Pseudomonas aeruginosa PA0634 Phage tail assembly chaperone [G3XD68]

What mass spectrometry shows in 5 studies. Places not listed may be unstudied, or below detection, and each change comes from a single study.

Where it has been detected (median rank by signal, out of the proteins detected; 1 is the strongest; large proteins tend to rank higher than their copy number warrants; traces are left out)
- cultured cells (Pseudomonas aeruginosa with Pseudomonas phage WCHPA-P1); #1500 of 3400 (1 study)
- cultured cells; #2100 of 3800 (2 studies)

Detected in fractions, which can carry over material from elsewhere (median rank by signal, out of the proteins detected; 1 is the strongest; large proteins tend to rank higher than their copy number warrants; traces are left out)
- cultured cells, extracellular vesicles; #350 of 1800 (1 study)

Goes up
- Pseudomonas aeruginosa cultured in LB medium to early stationary phase; oxaborole-resistant mutant 10 vs wild type: 3-fold (n=4)
- Pseudomonas aeruginosa cultured in LB medium to early stationary phase; oxaborole-resistant mutant 11 vs wild type: 2.9-fold (n=4)